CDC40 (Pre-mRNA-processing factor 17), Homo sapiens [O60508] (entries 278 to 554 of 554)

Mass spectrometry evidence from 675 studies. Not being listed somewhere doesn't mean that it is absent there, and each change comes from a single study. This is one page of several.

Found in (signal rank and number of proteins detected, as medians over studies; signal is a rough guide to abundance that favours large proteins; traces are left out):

- cultured cancer cells: rank 3500 of 8300 (1 study)
- CD34+ bone marrow cells: rank 2500 of 4100 (1 study)
- HSMM-C3 cells: rank 2500 of 4100 (1 study)
- bone marrow plasma cells: rank 3000 of 5900 (1 study)
- pancreatic tumor: rank 3500 of 8200 (2 studies, 3200 to 3900)
- LPS141 cells: rank 3200 of 6600 (1 study)
- OMM2.5 cells: rank 2300 of 3400 (1 study)
- colon cancer cells: rank 3100 of 6100 (1 study)
- H9 embryonic stem cells: rank 2600 of 4600 (1 study)
- iPSC-derived neurons: rank 3400 of 7500 (4 studies, 2600 to 5000)
- HSC-6 cells: rank 2300 of 3200 (1 study)
- kidney tubular epithelial cells: rank 3800 of 9200 (1 study)
- breast: rank 3000 of 5900 (1 study)
- U-87 MG cells: rank 3500 of 7900 (2 studies, 3300 to 3700)
- Panc-1 cells: rank 3200 of 6600 (5 studies, 2400 to 3600)
- PC-3 cells: rank 3400 of 7500 (5 studies, 3100 to 4200)
- pelvis bone marrow: rank 2900 of 5500 (1 study)
- H1299 cells: rank 3400 of 7500 (2 studies, 3100 to 3800)
- Hs 578T cells: rank 3000 of 5600 (2 studies, 2100 to 3900)
- 3D bone model: rank 2300 of 3300 (1 study)
- AMO-1 cells: rank 2900 of 5300 (1 study)
- pancreatic neuroendocrine neoplasm: rank 3400 of 7000 (1 study)
- SW620 cells: rank 3300 of 6800 (3 studies, 3300 to 3500)
- neurons: rank 3100 of 5800 (1 study)
- dental pulp stem cells: rank 2700 of 4400 (1 study)
- SK-MEL-239 cells: rank 2800 of 4700 (1 study)
- Panc 10.05 cells: rank 3000 of 5500 (1 study)
- MV4-11 cells: rank 3300 of 6700 (3 studies, 1700 to 3900)
- KM12SM cells: rank 3300 of 6700 (1 study)
- liver: rank 3000 of 5600 (3 studies, 2000 to 5400)
- iPSC-derived macrophages: rank 3500 of 7200 (2 studies, 3300 to 3600)
- BJ-5ta cells: rank 3300 of 6400 (1 study)
- mesangial cells: rank 3400 of 6800 (1 study)
- QH cells: rank 2400 of 3500 (1 study)
- T47D cells: rank 3100 of 5900 (3 studies, 2600 to 3700)
- dermal microvascular endothelial cells: rank 3300 of 6700 (2 studies, 2300 to 4400)
- blood neutrophils: rank 2800 of 4500 (2 studies, 2300 to 3200)
- Ewing sarcoma cells: rank 3500 of 7300 (1 study)
- HCCLM3 cells: rank 3100 of 5800 (1 study)
- CHME3 cells: rank 2500 of 3800 (1 study)
- hTERT RPE-1 cells: rank 3600 of 7800 (2 studies, 3200 to 4000)
- NIH:OVCAR-3 cells: rank 2900 of 4900 (1 study)
- OECM-1 cells: rank 3400 of 6700 (1 study)
- colorectal tumor: rank 3700 of 8000 (2 studies, 2900 to 4500)
- SKOV3-IP1 cells: rank 3300 of 6300 (1 study)
- A549-ACE2 cells: rank 3100 of 5700 (2 studies, 2600 to 3700)
- double-positive cells: rank 3200 of 5800 (1 study)
- HFF-1 cells: rank 3500 of 7200 (2 studies, 3500 to 3600)
- VL-17A cells: rank 3300 of 6100 (1 study)
- A-498 cells: rank 3600 of 7400 (1 study)
- NCI-H1975 cells: rank 3700 of 7900 (1 study)
- OVCAR-8 cells: rank 3300 of 6300 (2 studies, 2800 to 3900)
- A549-ACE2 cells (Homo sapiens with Severe acute respiratory syndrome coronavirus 2): rank 3200 of 5700 (2 studies, 2500 to 3800)
- ERα-CALUX cells: rank 2900 of 4700 (1 study)
- A375R cells: rank 3200 of 5600 (1 study)
- OE33 cells: rank 2800 of 4600 (2 studies, 2000 to 3700)
- lymphoma cell lines: rank 4000 of 9100 (1 study)
- SW480 cells: rank 3600 of 7400 (6 studies, 1400 to 4300)
- skin-derived mast cells: rank 2700 of 4100 (1 study)
- endothelial colony forming cells: rank 3900 of 8300 (1 study)
- pelvis: rank 3100 of 5400 (1 study)
- iPSC-derived cardiomyocyte differentiation culture: rank 2800 of 4400 (1 study)
- dentate gyrus: rank 3000 of 4900 (1 study)
- MRC-5 cells: rank 3000 of 4700 (2 studies, 2100 to 3900)
- fibroblasts (Homo sapiens with human cytomegalovirus): rank 3500 of 6600 (1 study)
- tumor: rank 3400 of 6200 (1 study)
- BeWo b30 cells: rank 2700 of 4000 (1 study)
- JeKo-1 cells: rank 3200 of 5500 (1 study)
- mesenchymal stem cells: rank 3600 of 6900 (2 studies, 3300 to 4000)
- glioblastoma cells: rank 3200 of 5200 (2 studies, 2300 to 4100)
- H460 cells: rank 3500 of 6500 (1 study)
- HCT-15 cells: rank 3200 of 5400 (1 study)
- neutrophils: rank 3100 of 5000 (1 study)
- MFM223 and MDA-MB-231 cells: rank 3700 of 6900 (1 study)
- retinal pigment epithelium: rank 3700 of 7100 (1 study)
- cholangiocytes: rank 3800 of 7500 (1 study)
- induced neurons: rank 3900 of 7600 (3 studies, 1400 to 5100)
- KMS-34 cells: rank 3000 of 4700 (1 study)
- iPSC-derived cardioids: rank 3000 of 4600 (1 study)
- exocrine pancreas: rank 3400 of 5800 (2 studies, 3000 to 3800)
- MCF10A cells: rank 3700 of 6800 (6 studies, 320 to 4800)
- lung: rank 4500 of 9800 (2 studies, 4400 to 4500)
- NCI-H2030 cells: rank 3400 of 5600 (2 studies, 3300 to 3500)
- adrenal gland: rank 3800 of 6900 (2 studies, 3500 to 4000)
- pancreatic islets: rank 3800 of 6900 (1 study)
- cancer cell lines: rank 3800 of 6900 (2 studies, 2600 to 4900)
- aortic endothelial cells: rank 4200 of 8600 (1 study)
- brain endothelial cells: rank 4200 of 8500 (1 study)
- metastatic pancreatic ductal adenocarcinoma tumor: rank 3900 of 7000 (1 study)
- breast tumor: rank 3500 of 5700 (2 studies, 2400 to 4600)
- HUVEC: rank 4000 of 7500 (4 studies, 2500 to 4300)
- SW1990 cells: rank 3900 of 7000 (1 study)
- cerebral organoids: rank 3900 of 6800 (4 studies, 3400 to 5000)
- telencephalic organoids: rank 3600 of 5900 (1 study)
- patient-derived tumoroids: rank 3800 of 6600 (1 study)
- MCF7 and T47D cells: rank 4100 of 7400 (1 study)
- SaOS-2 cells: rank 3900 of 7000 (1 study)
- granulosa cells: rank 3400 of 5200 (2 studies, 2900 to 4000)
- Capan-2 cells: rank 3300 of 4900 (1 study)
- H441 cells: rank 4200 of 7700 (2 studies, 3900 to 4500)
- NCI-H292 cells: rank 3700 of 6000 (1 study)
- KM12C cells: rank 3900 of 6800 (1 study)
- HFF-1 cells (Homo sapiens with Human betaherpesvirus 5): rank 3400 of 5100 (1 study)
- HPAF-II cells: rank 3400 of 4900 (1 study)
- KURAMOCHI cells: rank 3500 of 5100 (1 study)
- liver metastasis: rank 4100 of 7000 (1 study)
- liver sinusoidal endothelial cells: rank 4000 of 6800 (1 study)
- pancreas: rank 3900 of 6200 (1 study)
- PNT1A cells: rank 3600 of 5300 (1 study)
- EA.hy926 cells: rank 4400 of 7900 (2 studies, 4300 to 4400)
- lung endothelial cells: rank 4500 of 8500 (1 study)
- DKFZ-BT66 cells: rank 3800 of 5700 (1 study)
- neural stem cells: rank 4500 of 8400 (2 studies, 3800 to 5300)
- DU145 cells: rank 3900 of 6000 (1 study)
- cardiac endothelial cells: rank 4600 of 8400 (1 study)
- dermal fibroblasts: rank 4000 of 6400 (3 studies, 3800 to 4300)
- ovarian tumor: rank 4300 of 7300 (3 studies, 3400 to 4800)
- vertebra: rank 3800 of 5700 (1 study)
- AC16 cells: rank 4000 of 6500 (2 studies, 3600 to 4500)
- kidney endothelial cells: rank 4600 of 8500 (1 study)
- DKFZ-BT40 cells: rank 3800 of 5600 (1 study)
- HFFF-TERT fibroblasts (Homo sapiens with human cytomegalovirus): rank 3900 of 5800 (1 study)
- HEL cells: rank 3800 of 5500 (1 study)
- HUVEC-CS cells: rank 3900 of 5900 (1 study)
- liver endothelial cells: rank 4700 of 8400 (1 study)
- thoracic aorta: rank 4300 of 6800 (1 study)
- prefrontal cortex: rank 4800 of 8500 (1 study)
- iPSC-derived astrocytes: rank 4300 of 6900 (2 studies, 4300 to 4400)
- MRC-5 cells (Homo sapiens with Simian adenovirus Y25 with Severe acute respiratory syndrome coronavirus 2): rank 4000 of 5900 (1 study)
- synovial membrane: rank 4400 of 7000 (1 study)
- blood outgrowth endothelial cells: rank 4800 of 8300 (1 study)
- transplanted colon organoids: rank 4300 of 6700 (1 study)
- melanoma: rank 4600 of 7300 (1 study)
- cortical organoids: rank 4200 of 6100 (1 study)
- iPSC-derived midbrain progenitor cells: rank 4400 of 6700 (1 study)
- placenta barrier model: rank 4500 of 7000 (1 study)
- hESC-derived organoids: rank 4600 of 7200 (1 study)
- pericytes: rank 4400 of 6500 (1 study)
- EBC-1 cells: rank 4600 of 7100 (1 study)
- kidney: rank 4400 of 6400 (1 study)
- iPSC-derived dopaminergic neurons: rank 5100 of 8800 (1 study)
- skin fibroblasts: rank 4700 of 7300 (2 studies, 3700 to 5700)
- pericytes (Homo sapiens with Human immunodeficiency virus 1 with Severe acute respiratory syndrome coronavirus 2): rank 4500 of 6500 (1 study)
- kidney tubulointerstitium: rank 4600 of 6800 (1 study)
- articular chondrocytes: rank 4900 of 7200 (1 study)
- prostate cancer organoids: rank 4900 of 7100 (1 study)
- valve interstitial cells: rank 5300 of 7600 (1 study)

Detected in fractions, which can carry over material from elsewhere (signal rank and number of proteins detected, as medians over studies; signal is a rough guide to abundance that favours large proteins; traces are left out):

- HEK293 cells, chromatin: rank 340 of 4500 (1 study)
- Huh7 cells, nucleus: rank 490 of 4200 (1 study)
- RPE1 cells, chromatin: rank 560 of 4600 (1 study)
- U2OS cells, chromatin: rank 660 of 3600 (2 studies, 620 to 710)
- HEK293F cells, nucleus: rank 810 of 5100 (1 study)
- HCT116 cells, nucleus: rank 600 of 2700 (1 study)
- KBM-7 cells, chromatin: rank 840 of 3200 (1 study)
- fibroblasts, nucleus (Homo sapiens with Murine respirovirus): rank 1200 of 6600 (1 study)
- foreskin fibroblasts, nucleus: rank 1000 of 4500 (1 study)
- fibroblasts, nucleus: rank 1200 of 6600 (1 study)
- HEK293T cells, microsomes: rank 1300 of 6400 (1 study)
- Jurkat cells, extracellular vesicles: rank 1000 of 3600 (1 study)
- HEK293 cells, Sarkosyl-soluble fraction: rank 990 of 3300 (1 study)
- Huh7 cells, cytoplasm: rank 1700 of 5700 (1 study)
- engineered vascular tissue, ECM-enriched extract (guanidine): rank 2200 of 7800 (1 study)

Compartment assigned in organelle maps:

- nucleus: U2OS cells, NCI-H1568 cells, NCI-H1975 cells, NCI-H727 cells, Flp-In 293 cells, HEK293 cells, iNeurons, CFBE41o- cells
- nucleus, including nucleolus: HCC827 cells, MCF7 cells, NCI-H322 cells, U251 cells

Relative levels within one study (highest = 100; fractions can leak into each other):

- EOL-1 cells 100, OCI-AML2 cells 90, MOLM-13 cells 75, THP-1 cells 74, down to HL-60 cells 41
- RPMI-7951 cells 100, SK-MEL-3 cells 46, A375 cells 21, G-361 cells 21, down to SH-4 cells 13
- HCT116 cells 100, HEK293T cells 95, RPE1 cells 55, U2OS cells 52
- Jurkat cells 100, SK-MEL-2 cells 80, LPS141 cells 75, NCI-H2030 cells 71, down to NCI-H1975 cells 44
- AsPC-1 cells 100, MIA PaCa-2 cells 100, PANC-1 cells 56, HPAC cells 42, down to SW1990 cells 23
- HLF cells 100, SNU-182 cells 100, HuH-1 cells 95, Huh7 cells 92, down to PH5CH-LTm cells 45
- fractions of neural stem cells: nucleus 100, cytosol 26, whole 23
- fractions of HEK293T cells: microsomes 100, REEP5-positive ER membrane vesicles 61, whole 42
- fractions of HEK293T cells: microsomes 100, SEC61b-positive ER membrane vesicles 53, whole 34

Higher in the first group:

- NS1 G184R vs NS1 G184 virus (F103/M106 background) — human A549 cells — 1.9× (n=6)
- colon tumour vs non-tumour mucosa — extracellular vesicles isolated from the interstitium of human colon tissue — 3.5× (n=10)
- cysteine vs untreated — human cultured cells — 1.5× (n=3)
- MG132 (from 2 h after infection) vs no MG132, in vaccinia virus infection at 12 h — human HFFF-TERT fibroblasts — 1.3× (n=3)
- narciclasine (24 h) vs DMSO — human HMC3 microglial cells — 1.5× (n=3)
- iPSC 201B7 vs parental dermal fibroblasts — human induced pluripotent stem cells 201B7 vs human dermal fibroblasts HDF1388 in culture — 2.5× (n=3)
- hepatocellular carcinoma tumor vs adjacent non-tumor tissue — liver tissue from patients with hepatocellular carcinoma — 1.8× (n=124)
- large cell neuroendocrine carcinoma vs adenocarcinoma — early-stage non-small cell lung cancer tumours — 1.4× (n=10)
- TA shRNA knockdown vs wild type (10 days) — human MKL-1 Merkel cell carcinoma cells — 1.5× (n=3)

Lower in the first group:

- PeS-9 (4 µM, 48 h) vs DMSO vehicle — human 22Rv1 prostate cancer cells — 2.3× (n=3)
- A922500 (DGAT1 inhibitor, 72 h) vs untreated — human A375 melanoma cells — 1.6× (n=3)
- PR8 virus with NS1 F103/M106 infection vs mock — human A549 cells — 1.8× (n=6)
- EBV infection (4 days) vs uninfected — primary B cells isolated from human peripheral blood and cultured — 1.3× (n=3)
- EBV infection (7 days) vs uninfected — primary B cells isolated from human peripheral blood and cultured — 1.4× (n=3)
- EBV infection (14 days) vs uninfected — primary B cells isolated from human peripheral blood and cultured — 1.6× (n=3)
- EBV infection (28 days) vs uninfected — primary B cells isolated from human peripheral blood and cultured — 1.5× (n=3)
- cortical organoids (IDMA medium) vs undifferentiated iPSCs — 10-week cortical organoids differentiated from human induced pluripotent stem cells vs human induced pluripotent stem cells (UCLiOO017-A-1 line) — 3.8× (n=3)
- cortical organoids (BrainPhys medium) vs undifferentiated iPSCs — 10-week cortical organoids differentiated from human induced pluripotent stem cells vs human induced pluripotent stem cells (UCLiOO017-A-1 line) — 11× (n=3)
- cysteine-free medium vs complete medium (24 h) — human HEK293T cells — 1.9× (n=4)
- MG132 vs DMSO in cysteine-free medium — human HEK293T cells — 1.8× (n=4)
- miR-940 overexpression vs control pre-miR transfection — human HT-1080 fibrosarcoma cells — 2.1× (n=4)
- Inflachromene (5 days) vs untreated — proliferative early-passage human IMR90 lung fibroblasts — 1.8× (n=3)
- Ngn2-induced neurons (18 days) vs hiPSCs — human hiPSC-derived Ngn2-induced neurons vs human hiPSCs — 2.3× (n=2)
- day 6 vs day 0 of neuronal differentiation — H9 human embryonic stem cells differentiating into induced neurons by NGN2 induction — 1.4× (n=2)
- day 8 vs day 0 of neuronal differentiation — H9 human embryonic stem cells differentiating into induced neurons by NGN2 induction — 1.6× (n=2)
- day 10 vs day 0 of neuronal differentiation — H9 human embryonic stem cells differentiating into induced neurons by NGN2 induction — 1.5× (n=2)
- day 12 vs day 0 of neuronal differentiation — H9 human embryonic stem cells differentiating into induced neurons by NGN2 induction — 1.5× (n=2)
- day 7 of neuronal induction vs undifferentiated iPSCs — human iPSC-derived cells carrying doxycycline-inducible NGN2, cultured feeder-free — 2.7× (n=3)
- day 14 of neuronal induction vs undifferentiated iPSCs — human iPSC-derived cells carrying doxycycline-inducible NGN2, cultured feeder-free — 2.9× (n=3)
- day 60 vs day 5 of maturation, wild type — human iPSC-derived cardiomyocytes — 5.6× (n=3)
- day 60 vs day 5 of maturation, cTnC D65A mutant — human iPSC-derived cardiomyocytes — 3.5× (n=3)
- iPSC-derived endothelial cells (day 21) vs undifferentiated iPSCs — human iPSC-derived endothelial cells vs human induced pluripotent stem cells — 2.1× (n=3)
- day 17 of differentiation vs day 0 — human induced pluripotent stem cells differentiated into keratinocytes in culture — 1.5× (n=5)
- day 10 of neuronal differentiation vs undifferentiated iPSCs — human KOLF2.1J iPSCs differentiated into neurons in culture — 2.2× (n=5)
- day 14 of neuronal differentiation vs undifferentiated iPSCs — human KOLF2.1J iPSCs differentiated into neurons in culture — 2.6× (n=5)
- day 21 of neuronal differentiation vs undifferentiated iPSCs — human KOLF2.1J iPSCs differentiated into neurons in culture — 2.8× (n=5)
- day 28 of neuronal differentiation vs undifferentiated iPSCs — human KOLF2.1J iPSCs differentiated into neurons in culture — 3.1× (n=5)
- day 21 of differentiation vs day 0 iPSCs — human Ff-I01 iPSCs differentiated into hepatocyte-like cells in 2D culture — 1.4× (n=3)
- day 15 of differentiation vs day 0, wild type — human LUHMES cells differentiated towards neurons in culture — 1.8× (n=3)
- palbociclib (7 days) vs DMSO, in serum-containing medium — human MDA-MB-231 breast cancer cells — 1.8× (n=2)
- palbociclib (7 days) vs DMSO, serum-free medium for the last 24 h — human MDA-MB-231 breast cancer cells — 1.8× (n=3)
- PMA vs untreated — human MO3.13 oligodendroglial cell line — 1.6× (n=3)
- 5 uM brequinar (7 days) vs DMSO — human PaTu-8902 pancreatic cancer cells — 1.5× (n=3)
- 5 uM brequinar (24 h) vs DMSO — human PaTu-8988T pancreatic cancer cells — 1.4× (n=3)
- PC3 prostate cancer cells vs benign RWPE-1 cells, both in MEM — human PC3 prostate cancer cells vs human RWPE-1 benign prostate epithelial cells — 1.9× (n=3)
- day 3 vs day 0 of neuronal induction, 2D culture — human ReNcell neural stem cells differentiated into neurons — 1.6× (n=2)
- day 8 vs day 0 of neuronal induction, 2D culture — human ReNcell neural stem cells differentiated into neurons — 2.2× (n=2)
- day 18 vs day 0 of neuronal induction, 2D culture — human ReNcell neural stem cells differentiated into neurons — 2.3× (n=2)
- day 8 vs day 0 of neuronal induction, 3D culture — human ReNcell neural stem cells differentiated into neurons — 1.6× (n=2)
- day 18 vs day 0 of neuronal induction, 3D culture — human ReNcell neural stem cells differentiated into neurons — 1.6× (n=2)
- palbociclib 6 days vs 2 days — human RPE1 cells arrested in G1 with palbociclib — 1.4× (n=3)
- differentiated vs undifferentiated, wild type — human SH-SY5Y neuroblastoma cells — 1.8× (n=3)
- FT671 vs DMSO, undifferentiated — human SH-SY5Y neuroblastoma cells — 1.6× (n=3)
- differentiation for 10 days vs undifferentiated, wild type — human SH-SY5Y neuroblastoma cells — 1.5× (n=3)
- Pladienolide B (1.5 nM, 48 h) vs untreated — human SW620 colorectal adenocarcinoma cells — 1.4× (n=3)
- Semliki Forest virus infection vs mock — human THP-1 cells — 1.5× (n=4)
- PMA-differentiated M0 macrophages vs undifferentiated THP-1 monocytes — PMA-differentiated human THP-1 macrophages vs human THP-1 cells — 1.8× (n=3)
- DON vs untreated — human U937 promonocytic cells — 1.3× (n=3)
- DON plus prostratin vs untreated — human U937 promonocytic cells — 1.4× (n=3)
- aging vs control — human WI-38 fibroblast cells — 2.4×

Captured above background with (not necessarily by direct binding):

- DHX15 pull-down vs control IgG — immunoprecipitates from cultured human cells carrying a control Renilla sgRNA — 2.9× (n=3)
- biotin labeling vs no biotin, both after bafilomycin A1 pretreatment — streptavidin pull-downs from human cells expressing miniTurbo-OPTN-GFP — 4.2× (n=4)
- BirA*-ARGLU1 pull-down vs BirA* alone, both vehicle-treated — BioID streptavidin pull-downs of BirA*-ARGLU1 from human Flp-In T-REx 293 cells vs streptavidin pull-downs of BirA* control from human Flp-In T-REx 293 cells — quantified only in ARGLU1 vehicle (n=2)
- RBM42-APEX2 pull-down vs parental control without APEX2, both etoposide-treated — streptavidin pull-downs of biotinylated nuclear proteins from human HCT116 cells — quantified only in RBM42-APEX2 etoposide (n=3)
- ZCCHC4-GFP pull-down vs GFP alone — anti-GFP pull-downs from human HEK293 cells expressing ZCCHC4-GFP vs anti-GFP pull-downs from human HEK293 cells expressing GFP — quantified only in ZCCHC4-GFP (n=6)
- full-length RNPS1-UltraID vs NLS-UltraID control — streptavidin pull-downs of biotinylated proteins from human HEK293 Flp-In T-REx cells expressing Myc-UltraID constructs — 6.1× (n=4)
- AMP-Rlig1 pull-down vs bead control, unstressed cells — pull-downs with recombinant AMP-Rlig1 from lysates of human HEK293 Rlig1-knockout cells vs pull-downs with beads alone from lysates of human HEK293 Rlig1-knockout cells — quantified only in AMP-Rlig1 (n=3)
- K57A-Rlig1 pull-down vs bead control, unstressed cells — pull-downs with recombinant K57A-Rlig1 from lysates of human HEK293 Rlig1-knockout cells vs pull-downs with beads alone from lysates of human HEK293 Rlig1-knockout cells — quantified only in K57A-Rlig1 (n=3)
- anti-CCT3 IP vs mock IgG IP, nuclear fraction — pull-downs from the nuclear fraction of DSP-crosslinked human HEK293-F cells — quantified only in nucleus CCT3 (n=4)
- N-terminal BirA-PAX3-FOXO1 proximity labelling vs BirA alone — streptavidin pull-downs of biotinylated proteins from human HEK293T cells — quantified only in N-BirA PAX3-FOXO1 (n=4)
- C-terminal BirA-PAX3-FOXO1 proximity labelling vs BirA alone — streptavidin pull-downs of biotinylated proteins from human HEK293T cells — quantified only in C-BirA PAX3-FOXO1 (n=4)
- EGFP-RBM10 pull-down vs EGFP alone, both untreated — anti-GFP pull-downs from human HEK293T cells expressing EGFP-RBM10 vs anti-GFP pull-downs from human HEK293T cells expressing EGFP — quantified only in RBM10 untreated (n=3)
- VPS72 antibody IP vs GFP antibody IP — native mononucleosome chromatin immunoprecipitates from human HEK293T cells — 4.6× (n=2)
- GFP-SNRPD2 pull-down vs GFP alone — anti-GFP pull-downs from human Hs578T breast cancer cells expressing GFP-tagged bait vs anti-GFP pull-downs from human Hs578T breast cancer cells expressing GFP — 10× (n=4)
- HA-tagged IGF2BP2 pull-down vs empty-vector control pull-down, mock-infected — anti-HA pull-downs from human Huh7.5 hepatoma cells — quantified only in IGF2BP2 mock (n=5)
- anti-BAF155 pull-down vs rabbit IgG control — co-immunoprecipitations from nuclear fractions of human LNCaP-AR cells — quantified only in BAF155 LNCaP-AR (n=2)
- ERα-Flag BAR without doxycycline vs with doxycycline (ERα-Flag silenced) — anti-Flag BAR pull-downs from human MCF7-Tet-Off cells with inducible ERα-Flag — 4.9× (n=3)
- ERα BAR vs no-primary-antibody control — BAR pull-downs from human MCF7 cells — 12× (n=3)
- SRSF7-GFP pull-down vs GFP alone, both with DMSO-free untreated cells — anti-GFP pull-downs from human MDA-MB-231 cells expressing SRSF7-GFP vs anti-GFP pull-downs from human MDA-MB-231 cells expressing GFP — 31× (n=4)
- EVI1 IP vs IgG IP, in 4x PLASS control cells — anti-EVI1 immunoprecipitates from nuclear lysates of human MUTZ3 cells vs IgG control immunoprecipitates from nuclear lysates of human MUTZ3 cells — quantified only in EVI1 IP PLASS (n=3)
- poly(I:C) vs poly(C) — nucleic acid affinity pull-downs from lysates of human THP-1 cells — 8× (n=4)
- NS5 BioID vs negative control — BioID proximity-labelled proteins from human T-REx HEK293 cells — 26× (n=4)
- HA-RPB3 pull-down vs untagged control pull-down — anti-HA pull-downs of the chromatin fraction from human U2OS SPT6-AID cells — 2.1× (n=3)
- MCL1 pull-down vs control IgG, in control siRNA cells — immunoprecipitates from human U2OS cells — 4.1× (n=3)
- MCL1 pull-down vs control IgG, in HUWE1 siRNA cells — immunoprecipitates from human U2OS cells — quantified only in MCL1 IP, HUWE1 knockdown (n=3)

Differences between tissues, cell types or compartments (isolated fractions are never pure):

- nucleus vs cytosol, resting cells — Homo sapiens CD4+ T cells — 4.7× higher (n=3)
- nucleus vs cytoplasm in mock-infected cells — Homo sapiens cultured cells — 25× higher (n=4)
- foreskin fibroblasts vs H9 embryonic stem cells — Homo sapiens — 1.3× lower (n=3)
- foreskin fibroblasts vs HS980 embryonic stem cells — Homo sapiens — 1.3× lower (n=3)
- nuclear vs cytoplasmic fraction, mock-infected — Homo sapiens foreskin fibroblasts — 16× higher (n=3)
- nuclear fraction vs cytoplasmic fraction — Homo sapiens HEK293F cells — 8.7× higher (n=4)
- microsomes vs cell lysate — human HEK293T cells expressing cleavable epitope-tagged REEP5 — 2.3× higher (n=3)
- microsomes vs cell lysate — human HEK293T cells expressing cleavable epitope-tagged SEC61b — 2.6× higher (n=3)
- HLE cells vs PH5CH hepatocytes — Homo sapiens — 1.6× higher (n=3)
- HUVECs vs iPSCs — Homo sapiens — 2.2× lower (n=3)
- hiPS cells vs HEK293 cells, both carrying inducible KRAB-dCas9 — Homo sapiens — 2.2× lower (n=3)
- neurites vs somata, wild-type ZNF804A — Homo sapiens iPSC-derived cortical neurons — 17× lower (n=5)
- CD44-negative GLAST-negative oligodendrocyte-like cells vs CD44-positive GLAST-positive astrocyte-like cells — sorted cells of the IDH1-mutant astrocytoma-derived line LGG275 after growth factor withdrawal — 2.1× higher (n=3)
- nucleus vs whole cell input — human neural stem cells — 4.1× higher (n=4)
- nucleus vs cytosol — human neural stem cells — 3.8× higher (n=4)

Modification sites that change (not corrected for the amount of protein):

- S43 phosphorylation (O60508): 10% serum (10 min) vs untreated — human cardiac myocytes (HCM) in culture — 39× lower (n=4)
- S43 phosphorylation (O60508): 10% serum (10 min) vs untreated — human HaCaT cells — 31× lower (n=4)
- S43 phosphorylation (O60508): vvDD-IL2 vaccinia virus infection vs mock — human PANC-1 pancreatic carcinoma cells — 2.3× lower (n=4)
- Y12 phosphorylation (O60508): additional 10% serum (10 min) vs untreated — human SU-DHL-4 cells — 8× higher (n=4)